Title: Ptgr3 (15-oxoprostaglandin 13-reductase), Rattus norvegicus

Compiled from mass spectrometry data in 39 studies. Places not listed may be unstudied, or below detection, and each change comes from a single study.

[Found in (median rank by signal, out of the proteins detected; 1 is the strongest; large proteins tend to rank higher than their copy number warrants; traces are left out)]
- ovary | no. 620 of 2400 (1 study)
- kidney tubules | no. 1100 of 5900 (1 study)
- glomerulus | no. 1300 of 6200 (1 study)
- kidney | no. 1300 of 6200 (4 studies, 500 to 1600)
- liver | no. 990 of 3600 (6 studies, 740 to 1500)
- INS-1E cells | no. 1800 of 10000 (1 study)
- testis | no. 1300 of 4400 (2 studies, 720 to 1800)
- cultured neuronal cells | no. 1600 of 6300 (1 study)
- heart | no. 1400 of 4200 (7 studies, 640 to 1700)
- skeletal muscle | no. 1300 of 3400 (1 study)
- atrial cardiomyocytes | no. 1500 of 4400 (1 study)
- heart left ventricle | no. 1300 of 3300 (2 studies, 1100 to 1600)
- spinal cord | no. 1900 of 6700 (2 studies, 1300 to 2400)
- primary hepatocytes | no. 1100 of 2200 (1 study)
- brain | no. 1900 of 6100 (2 studies, 1000 to 2800)
- submandibular gland | no. 1700 of 4700 (1 study)
- bone marrow mesenchymal stromal cells | no. 2200 of 7300 (1 study)
- lung | no. 2800 of 7600 (2 studies, 1700 to 3800)
- hippocampus | no. 3000 of 8500 (2 studies, 2200 to 3800)
- NR8383 cells | no. 2600 of 6000 (1 study)
- medial amygdala | no. 2300 of 4500 (1 study)
- trigeminal ganglion | no. 2600 of 4800 (1 study)
- prostate | no. 2400 of 3900 (1 study)
- INS-1 cells | no. 2900 of 5000 (1 study)
- medial prefrontal cortex | no. 2800 of 4500 (1 study)
- frontal cortex | no. 3700 of 6700 (1 study)

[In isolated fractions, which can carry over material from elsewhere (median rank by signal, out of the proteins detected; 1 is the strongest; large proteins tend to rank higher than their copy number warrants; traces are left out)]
- INS-1E cells, membranes | no. 900 of 9300 (1 study)
- INS-1E cells, nucleus | no. 2700 of 9300 (1 study)

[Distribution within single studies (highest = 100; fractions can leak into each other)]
- kidney 100, testis 49, skeletal muscle 20, lung 15
- fractions of INS-1E cells: membranes 100, whole 47, nucleus 24, cytoplasm 2

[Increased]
- angiotumoroid (tumor cells plus microvascular fragments) vs tumor cell spheroid — angiotumoroids of primary rat breast tumor cells co-cultured with adipose-derived microvascular fragments in low-attachment culture vs spheroids of primary rat breast tumor cells grown in low-attachment culture — 2.1x (n=4)
- angiotumoroid (tumor cells plus microvascular fragments) vs microvascular fragment spheroid — angiotumoroids of primary rat breast tumor cells co-cultured with adipose-derived microvascular fragments in low-attachment culture vs spheroids of rat adipose-derived microvascular fragments grown in low-attachment culture — 1.6x (n=4)

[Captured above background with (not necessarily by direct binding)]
- UV crosslinking vs no UV, after pacSph labelling — streptavidin pull-downs of pacSph-labelled sphingolipid-protein complexes from Sgpl1-knockout rat Ins1E cells — 3.5x (n=4, technical repeats)

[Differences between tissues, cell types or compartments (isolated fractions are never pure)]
- cytoplasm vs total lysate — Rattus norvegicus INS-1E cells — 24x lower (n=3)
- membrane fraction vs total lysate — Rattus norvegicus INS-1E cells — 1.8x higher (n=3)
- nucleus vs total lysate — Rattus norvegicus INS-1E cells — 2.1x lower (n=3)
- lung vs kidney — Rattus norvegicus — 6.8x lower (n=4)
- leg muscle vs kidney — Rattus norvegicus — 4.3x lower (n=4)
- testis vs kidney — Rattus norvegicus — 2x lower (n=4)
- testis vs liver — Rattus norvegicus — 1.6x lower (n=3)